# Homo sapiens GLMN – Glomulin (entries 1 to 260 of 520)

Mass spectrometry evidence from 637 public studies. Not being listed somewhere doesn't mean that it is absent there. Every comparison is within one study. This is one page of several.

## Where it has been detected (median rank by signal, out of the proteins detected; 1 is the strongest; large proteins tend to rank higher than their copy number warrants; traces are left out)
• urothelial cells [rank 1100 of 7500 (1 study)]
• urothelial cells (Homo sapiens with BK polyomavirus) [rank 1200 of 7500 (1 study)]
• LP-1 cells [rank 1300 of 8100 (1 study)]
• OCI-Ly1 cells [rank 1300 of 7900 (1 study)]
• QH cells [rank 880 of 3500 (1 study)]
• Flp-In 293 cells [rank 1300 of 7700 (1 study)]
• MDA-MB-231-LM2 cells [rank 1100 of 5600 (1 study)]
• NALM-6 cells [rank 1500 of 8100 (1 study)]
• JJN-3 cells [rank 1500 of 8400 (1 study)]
• blood [rank 1000 of 3400 (1 study)]
• SaOS-2 cells [rank 1300 of 5400 (2 studies, 730 to 1900)]
• RC-K8 cells [rank 1600 of 7800 (1 study)]
• lymphoma cell lines [rank 1800 of 9100 (1 study)]
• 1321N1 cells [rank 1900 of 11000 (1 study)]
• red blood cells [rank 550 of 840 (1 study)]
• renal proximal tubular epithelial cells (Homo sapiens with BK polyomavirus) [rank 1600 of 7500 (1 study)]
• HEK293 Flp-In cells [rank 1800 of 8400 (1 study)]
• DAOY cells [rank 1500 of 5900 (2 studies, 1300 to 1700)]
• renal proximal tubular epithelial cells [rank 1700 of 7500 (1 study)]
• LM2 cells [rank 1700 of 7400 (1 study)]
• testis [rank 1500 of 5700 (1 study)]
• SK-BR-3 cells [rank 1500 of 5600 (1 study)]
• COR-L24 cells [rank 1900 of 8500 (1 study)]
• TEX cells [rank 1700 of 6800 (1 study)]
• iPSC-derived neuronal cells [rank 1800 of 7600 (1 study)]
• tonsil [rank 1500 of 5000 (1 study)]
• pluripotent stem cells [rank 1600 of 5600 (1 study)]
• prostate tumor orthograft (Homo sapiens with Mus musculus) [rank 1100 of 2700 (1 study)]
• organotypic epidermis [rank 1800 of 6700 (1 study)]
• Ishikawa cells [rank 1800 of 6800 (1 study)]
• ME-1 cells [rank 1700 of 5800 (1 study)]
• B-ALL cells [rank 940 of 1800 (1 study)]
• germinal vesicle oocytes [rank 1700 of 6000 (1 study)]
• iPSC-derived cardiomyocytes [rank 1800 of 6500 (3 studies, 1200 to 3700)]
• NCI-H838 cells [rank 1300 of 3100 (1 study)]
• skin fibroblasts [rank 1900 of 7300 (2 studies, 990 to 2900)]
• patient-derived tumoroids [rank 1800 of 6600 (1 study)]
• induced pluripotent stem cells [rank 2000 of 7700 (15 studies, middle half 1500 to 2400)]
• MOLT-4 cells [rank 1700 of 5600 (2 studies, 1600 to 1800)]
• Flp-In T-REx 293 cells [rank 2100 of 8300 (1 study)]
• PSN1 cells [rank 2200 of 8900 (1 study)]
• mesangial cells [rank 1900 of 6800 (1 study)]
• trophectoderm-like cells [rank 2200 of 8600 (1 study)]
• Caco-2 cells [rank 1900 of 6800 (3 studies, 1100 to 4200)]
• CuFi-5 cells [rank 1400 of 3700 (1 study)]
• dermal microvascular endothelial cells [rank 1900 of 6700 (2 studies, 1100 to 2700)]
• WaGa cells (Homo sapiens with Merkel cell polyomavirus) [rank 1500 of 4200 (1 study)]
• GP2d cells [rank 1900 of 6200 (1 study)]
• stem cell-derived cerebral organoids [rank 1800 of 5600 (1 study)]
• UT-7 cells [rank 1800 of 5900 (1 study)]
• PLB-985 cells [rank 1900 of 5900 (1 study)]
• HEK293T cells [rank 1900 of 5600 (38 studies, middle half 1400 to 2300)]
• OPM-2 cells [rank 2200 of 8100 (1 study)]
• ovarian clear cell carcinoma cells [rank 1900 of 6100 (1 study)]
• OE33 cells [rank 1700 of 4600 (2 studies, 670 to 2700)]
• THP-1 cells [rank 1900 of 5900 (12 studies, middle half 1700 to 2400)]
• oocytes [rank 1100 of 1900 (1 study)]
• RERF-LC-KJ cells [rank 1400 of 3300 (1 study)]
• NBL-S cells [rank 1600 of 3900 (1 study)]
• NLF cells [rank 1500 of 3600 (1 study)]
• HaCaT cells (Homo sapiens with Human alphaherpesvirus 1) [rank 1900 of 5800 (1 study)]
• SNU-C5 cells (Homo sapiens with Escherichia coli) [rank 2400 of 9100 (1 study)]
• iPSC-derived midbrain progenitor cells [rank 2100 of 6700 (1 study)]
• HMC3 cells [rank 2300 of 8200 (1 study)]
• U937 cells [rank 2000 of 5800 (5 studies, 1400 to 2400)]
• BEAS-2B cells [rank 1900 of 5100 (2 studies, 1600 to 2100)]
• HEL92.1.7 cells [rank 2000 of 5800 (1 study)]
• NCI-H660 cells [rank 2600 of 9500 (1 study)]
• MOLM-13 cells [rank 2300 of 7600 (2 studies, 2100 to 2600)]
• A549-hACE2 cells (Homo sapiens with Severe acute respiratory syndrome coronavirus 2) [rank 2200 of 6700 (1 study)]
• lentoid bodies [rank 2500 of 8700 (1 study)]
• A549-hACE2 cells [rank 2200 of 6700 (1 study)]
• HEK293 cells [rank 2200 of 6400 (41 studies, middle half 1800 to 2700)]
• HMy2.C1R cells [rank 2400 of 7700 (1 study)]
• kidney tubular epithelial cells [rank 2600 of 9200 (1 study)]
• 2-cell embryo [rank 2200 of 6100 (1 study)]
• THP-1 cells (Homo sapiens with Semliki Forest virus) [rank 1900 of 4900 (1 study)]
• iPSC-derived cardiomyocyte differentiation culture [rank 1800 of 4400 (1 study)]
• iPSC-derived neurons [rank 2300 of 6900 (5 studies, 1500 to 4300)]
• Ramos cells [rank 2200 of 6600 (3 studies, 2000 to 3900)]
• T-REx-293 cells [rank 2300 of 7100 (2 studies, 2300 to 2400)]
• ChiPS4 cells [rank 1700 of 3900 (1 study)]
• RD cells [rank 2400 of 7700 (2 studies, 1900 to 2900)]
• HUVEC-CS cells [rank 2100 of 5900 (1 study)]
• THP-1 cells (Homo sapiens with Mycobacterium marinum) [rank 1500 of 3100 (1 study)]
• SNU-C5 cells [rank 2500 of 8000 (1 study)]
• Kasumi-1 cells [rank 1900 of 4500 (3 studies, 1500 to 1900)]
• AsPC-1 cells [rank 2300 of 6700 (1 study)]
• THP-1 macrophages [rank 2100 of 5500 (7 studies, 1300 to 3200)]
• A2780 cells [rank 2400 of 7300 (3 studies, 1700 to 2400)]
• PeTa cells [rank 1700 of 3700 (1 study)]
• osteosarcoma cells [rank 2400 of 7100 (1 study)]
• OVCAR-8 cells [rank 2300 of 6300 (2 studies, 2200 to 2300)]
• NB1 cells [rank 2600 of 8300 (2 studies, 2400 to 2900)]
• mammary epithelial and breast cancer cell lines [rank 1900 of 4300 (1 study)]
• H9 embryonic stem cells [rank 2000 of 4600 (1 study)]
• brain organoids (Homo sapiens with Oropouche virus) [rank 2100 of 5200 (1 study)]
• glioma stem cells [rank 2500 of 7000 (3 studies, 2400 to 2800)]
• THP-1 macrophages (Homo sapiens with Vaccinia virus) [rank 2500 of 7200 (1 study)]
• KM12L4a cells [rank 2200 of 5600 (1 study)]
• H4 neuroglioma cells [rank 1700 of 3500 (1 study)]
• MKL-1 cells (Homo sapiens with Merkel cell polyomavirus) [rank 1900 of 3900 (1 study)]
• giant cell tumor of bone cells [rank 2500 of 7000 (1 study)]
• placenta barrier model [rank 2500 of 7000 (1 study)]
• CD8+ T cells [rank 1600 of 2900 (1 study)]
• SEM cells [rank 2700 of 8100 (1 study)]
• C1R cells [rank 1400 of 2200 (1 study)]
• cultured breast cell line [rank 2500 of 6900 (1 study)]
• H1299 cells [rank 2600 of 7300 (3 studies, 2200 to 3300)]
• UM-UC-3 cells [rank 2000 of 4100 (2 studies, 1800 to 2100)]
• T24 cells [rank 2700 of 7700 (2 studies, 2300 to 3100)]
• HL-60 cells [rank 2300 of 5700 (3 studies, 2200 to 3200)]
• lung tumor [rank 2500 of 6800 (2 studies, 800 to 4200)]
• A431 cells [rank 2400 of 6200 (4 studies, 1500 to 5600)]
• MCF10A cells [rank 2600 of 7300 (4 studies, 1500 to 4200)]
• Jurkat cells [rank 2600 of 6800 (11 studies, middle half 2000 to 2900)]
• iPS cells [rank 1900 of 3800 (4 studies, 1900 to 2100)]
• U2OS cells [rank 2500 of 6500 (12 studies, middle half 2200 to 3200)]
• K562 cells [rank 2400 of 6200 (19 studies, middle half 2000 to 3000)]
• MDA-MB-468 cells [rank 2500 of 6200 (4 studies, 960 to 4200)]
• embryonic stem cells [rank 2700 of 7200 (5 studies, 2000 to 3100)]
• NT2-D1 cells [rank 2200 of 4800 (1 study)]
• bone marrow stromal stem cells [rank 1900 of 3700 (1 study)]
• EOL-1 cells [rank 2400 of 5900 (1 study)]
• cervical squamous cell carcinoma cells [rank 2500 of 6300 (1 study)]
• VCaP cells [rank 2700 of 7100 (1 study)]
• BLM cells [rank 2800 of 7700 (1 study)]
• MV4-11 cells [rank 2600 of 6700 (5 studies, 1900 to 2800)]
• lymphoblastoid cells [rank 1900 of 3600 (2 studies, 1700 to 2100)]
• OECM-1 cells [rank 2600 of 6700 (1 study)]
• embryoid bodies [rank 2700 of 7200 (1 study)]
• fibroblasts (Homo sapiens with human cytomegalovirus) [rank 2600 of 6600 (1 study)]
• A431/CCKBR cells [rank 1900 of 3500 (1 study)]
• hTERT RPE-1 cells [rank 2900 of 7800 (2 studies, 2200 to 3500)]
• OV81.2 cells [rank 2700 of 7200 (1 study)]
• U1 cells (Homo sapiens with Human immunodeficiency virus 1) [rank 2600 of 6400 (1 study)]
• MRC-5 cells [rank 2200 of 4700 (2 studies, 1900 to 2600)]
• MM.1S cells [rank 2700 of 6800 (5 studies, 1400 to 3200)]
• HaCaT cells [rank 3000 of 8400 (3 studies, 1900 to 3600)]
• KM12SM cells [rank 2700 of 6700 (1 study)]
• iPSC-derived cardiac cells [rank 2700 of 6800 (1 study)]
• iPSC-derived neural cells [rank 3000 of 8300 (1 study)]
• neural stem cells [rank 3000 of 8400 (2 studies, 1900 to 4000)]
• DLD-1 cells [rank 2900 of 7800 (4 studies, 2300 to 3600)]
• LNCaP cells [rank 2600 of 6300 (5 studies, 1100 to 3400)]
• T cells [rank 2200 of 4400 (3 studies, 1700 to 2500)]
• MFM223 and MDA-MB-231 cells [rank 2700 of 6900 (1 study)]
• bone marrow mesenchymal stem cells [rank 2800 of 7100 (1 study)]
• LUHMES cells [rank 2300 of 4700 (2 studies, 2100 to 2400)]
• pancreatic duct-like organoids [rank 2400 of 5200 (2 studies, 2000 to 2700)]
• MEL202 R625G-DEG cells [rank 2900 of 7900 (1 study)]
• SQ20B cells [rank 1900 of 3200 (1 study)]
• iPSC-derived astrocytes (Homo sapiens with JC polyomavirus) [rank 2900 of 7600 (1 study)]
• HFFF2 cells (Homo sapiens with Human betaherpesvirus 5) [rank 2700 of 6800 (1 study)]
• 2102Ep cells [rank 1900 of 3200 (1 study)]
• blastocyst [rank 2500 of 5800 (1 study)]
• T-ALL cells [rank 2300 of 4800 (2 studies, 900 to 3700)]
• HCT116 cells [rank 2700 of 6700 (19 studies, middle half 2600 to 3200)]
• NCI-H1568 cells [rank 2800 of 7200 (1 study)]
• teratoma [rank 2000 of 3400 (1 study)]
• iPSC-derived dopaminergic neurons [rank 3200 of 8800 (1 study)]
• Merkel cell carcinoma xenograft tumor (Homo sapiens with Mus musculus) [rank 3500 of 11000 (1 study)]
• MRC-5 cells (Homo sapiens with Simian adenovirus Y25 with Severe acute respiratory syndrome coronavirus 2) [rank 2600 of 5900 (1 study)]
• KG-1a cells [rank 2700 of 6000 (1 study)]
• SNU-423 cells [rank 2800 of 6600 (1 study)]
• EGI-1 cells [rank 2600 of 5800 (1 study)]
• 293T cells [rank 2500 of 5400 (2 studies, 1800 to 3200)]
• AC16 cells [rank 2800 of 6500 (2 studies, 2500 to 3100)]
• A673 cells [rank 2700 of 5900 (2 studies, 2200 to 3100)]
• KBM-7 cells [rank 3000 of 7500 (1 study)]
• OCI-AML5 cells [rank 2700 of 5900 (1 study)]
• PL-21 cells [rank 2700 of 5700 (1 study)]
• MUTZ-3 cells [rank 2300 of 4200 (1 study)]
• cerebral organoids [rank 3000 of 7200 (4 studies, 1700 to 4000)]
• SUP-T1 cells [rank 2000 of 3100 (1 study)]
• MEG-01 cells [rank 3000 of 7300 (2 studies, 2100 to 4000)]
• iPSC-derived myoblasts [rank 2700 of 5700 (1 study)]
• NCI-H2030 cells [rank 2700 of 5600 (2 studies, 2500 to 2800)]
• pancreatic stellate cells [rank 2300 of 4200 (1 study)]
• A549 cells (Homo sapiens with Simian adenovirus Y25 with Severe acute respiratory syndrome coronavirus 2) [rank 2800 of 6400 (1 study)]
• LNCaP AI cells [rank 2900 of 6700 (1 study)]
• BT-474 cells [rank 2800 of 6100 (3 studies, 1700 to 2800)]
• KG-1 cells [rank 2800 of 6000 (1 study)]
• Ewing sarcoma xenograft tumors (Homo sapiens with Mus musculus) [rank 2700 of 5600 (1 study)]
• EA.hy926 cells [rank 3200 of 7900 (2 studies, 2800 to 3500)]
• HFFF-TERT fibroblasts (Homo sapiens with human cytomegalovirus) [rank 2700 of 5800 (1 study)]
• prostate cancer cells [rank 3500 of 9600 (1 study)]
• CHME3 cells [rank 2200 of 3800 (1 study)]
• Calu-3 cells (Homo sapiens with Severe acute respiratory syndrome coronavirus 2) [rank 3100 of 7400 (4 studies, 2000 to 4500)]
• H460 cells [rank 2900 of 6500 (1 study)]
• Panc 10.05 cells [rank 2700 of 5500 (1 study)]
• HAP1 cells [rank 3000 of 7100 (11 studies, middle half 2400 to 3500)]
• 293T cells (Homo sapiens with Severe acute respiratory syndrome coronavirus 2) [rank 3200 of 7600 (1 study)]
• SET-2 cells [rank 2800 of 5900 (1 study)]
• medulloblastoma [rank 3300 of 8200 (1 study)]
• LM3 cells [rank 2700 of 5300 (1 study)]
• iPSC-derived microglia [rank 3000 of 6700 (2 studies, 2900 to 3100)]
• HEL cells [rank 2700 of 5500 (1 study)]
• KM12 cells [rank 3000 of 6700 (1 study)]
• Ewing sarcoma cells [rank 3100 of 7300 (1 study)]
• neural progenitor cells [rank 3100 of 7300 (3 studies, 2500 to 4500)]
• LPS141 cells [rank 3000 of 6600 (1 study)]
• hepatic progenitor cells [rank 2100 of 3400 (1 study)]
• medulloblastoma tumor [rank 3400 of 8300 (1 study)]
• SD-1 cells [rank 2800 of 5700 (1 study)]
• KYSE-270 cells [rank 3400 of 8300 (1 study)]
• telencephalic organoids [rank 2900 of 5900 (1 study)]
• cancer cell lines [rank 3100 of 6900 (2 studies, 3100 to 3200)]
• cortical organoids [rank 2400 of 4100 (2 studies, 1500 to 3300)]
• colorectal cancer organoids [rank 3000 of 6200 (1 study)]
• N/TERT keratinocytes [rank 2600 of 4700 (1 study)]
• foreskin fibroblasts [rank 3200 of 7200 (1 study)]
• A1847 cells [rank 2500 of 4400 (1 study)]
• NCI-H1650 cells [rank 2200 of 3300 (1 study)]
• Huh1 cells [rank 2900 of 5900 (2 studies, 2000 to 3900)]
• NCI-H929 cells [rank 3500 of 8500 (1 study)]
• Panc-1 cells [rank 3100 of 6600 (5 studies, 2500 to 3400)]
• SW480 and SW620 cells [rank 2300 of 3700 (1 study)]
• skin organoid epidermis [rank 3200 of 7100 (1 study)]
• SUM159PT cells [rank 2900 of 5600 (5 studies, 1800 to 3300)]
• SKM-1 cells [rank 3000 of 6000 (1 study)]
• differentiated neural progenitor cells [rank 3000 of 5900 (1 study)]
• HepG2 cells [rank 3400 of 7700 (13 studies, middle half 3100 to 3600)]
• CCRF-CEM cells [rank 2300 of 3600 (1 study)]
• osteoblasts [rank 3300 of 7100 (1 study)]
• ES-2 cells [rank 2700 of 4800 (1 study)]
• JHOC-5 cells [rank 3200 of 6900 (2 studies, 2700 to 3700)]
• LS180 cells [rank 4100 of 11000 (1 study)]
• mammary xenograft tumor (Homo sapiens with Mus musculus) [rank 3500 of 8100 (1 study)]
• T47D cells [rank 3000 of 5700 (4 studies, 1800 to 4700)]
• AGS cells [rank 2800 of 5300 (3 studies, 2800 to 3500)]
• iPSC-derived astrocytes [rank 3200 of 6900 (3 studies, 1900 to 3500)]
• CD4+ T cells [rank 3500 of 7700 (2 studies, 1900 to 5000)]
• HFFF2 cells [rank 3200 of 6700 (1 study)]
• SH-SY5Y cells [rank 3400 of 7500 (10 studies, middle half 2800 to 4500)]
• A549-ACE2 cells [rank 3000 of 5700 (2 studies, 1900 to 4100)]
• SK-MEL-2 cells [rank 3200 of 6600 (1 study)]
• A549-ACE2 cells (Homo sapiens with Severe acute respiratory syndrome coronavirus 2) [rank 3000 of 5700 (2 studies, 2000 to 4000)]
• intestinal epithelial cell monolayers [rank 2900 of 5500 (1 study)]
• fibroblasts (Homo sapiens with Murine respirovirus) [rank 3400 of 7300 (1 study)]
• HCC1937 cells [rank 2500 of 4100 (1 study)]
• RS4;11 cells [rank 3000 of 5800 (1 study)]
• SW480 cells [rank 3500 of 7900 (5 studies, 2300 to 5300)]
• HFFF-TERT fibroblasts (Homo sapiens with Human betaherpesvirus 5) [rank 3400 of 7000 (2 studies, 3200 to 3500)]
• ML-2 cells [rank 3100 of 5800 (1 study)]
• midbrain organoids [rank 3200 of 6300 (1 study)]
• HPAC cells [rank 3200 of 6100 (1 study)]
• 143B cells [rank 2700 of 4500 (1 study)]
• HUVEC [rank 3500 of 7500 (4 studies, 2400 to 4600)]
• IGROV1 cells [rank 2900 of 5200 (1 study)]
• SW1463 cells [rank 3800 of 8600 (1 study)]
• AML cells [rank 3100 of 5700 (3 studies, 1700 to 3700)]
• SNU-387 cells [rank 3200 of 6300 (2 studies, 2200 to 4300)]
• MDA-MB-231 cells [rank 3100 of 5700 (17 studies, middle half 1900 to 3600)]
• NCI-H1975 cells [rank 3600 of 7900 (1 study)]
• SCC13 cells [rank 2700 of 4400 (1 study)]
• OCI-AML3 cells [rank 3200 of 6000 (1 study)]
• 22Rv1 cells [rank 3300 of 6300 (4 studies, 1800 to 3600)]
• OCI-AML2 cells [rank 3200 of 6100 (1 study)]
• BJ-5ta cells [rank 3300 of 6400 (1 study)]